# Helicobacter pylori rsmA, Ribosomal RNA small subunit methyltransferase A [Q9ZJI7]

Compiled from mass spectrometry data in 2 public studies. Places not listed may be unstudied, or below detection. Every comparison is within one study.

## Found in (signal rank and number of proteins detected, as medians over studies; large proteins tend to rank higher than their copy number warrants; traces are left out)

- cultured cells [rank 890 of 1900 (2 studies, 550 to 1200)]

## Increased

- trypsin shaving vs no trypsin, 20 min, unfixed cells [shaving supernatant of live Helicobacter pylori strain J99 cells]: 1.7x (n=4)
- trypsin shaving vs no trypsin, 30 min, unfixed cells [shaving supernatant of live Helicobacter pylori strain J99 cells]: 2.1x (n=4)